**Latent transforming growth factor beta binding protein 4 (LTBP4) in Equus caballus**

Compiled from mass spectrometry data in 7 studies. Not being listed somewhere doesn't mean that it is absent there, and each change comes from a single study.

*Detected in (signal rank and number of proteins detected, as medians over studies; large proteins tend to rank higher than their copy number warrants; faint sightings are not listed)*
blood serum	no. 46 of 66 (1 study)
synovial fluid	no. 240 of 670 (1 study)
articular cartilage	no. 990 of 3000 (1 study)
deep digital flexor tendon	no. 1200 of 3900 (1 study)
superficial digital flexor tendon	no. 1300 of 4600 (1 study)
common digital extensor tendon	no. 1200 of 3800 (1 study)
left atrium	no. 1800 of 3100 (3 studies, 590 to 2900)
right atrium	no. 2300 of 3900 (2 studies, 1700 to 2800)
left ventricle	no. 2400 of 3600 (2 studies, 1800 to 2900)
right ventricle	no. 2900 of 4600 (1 study)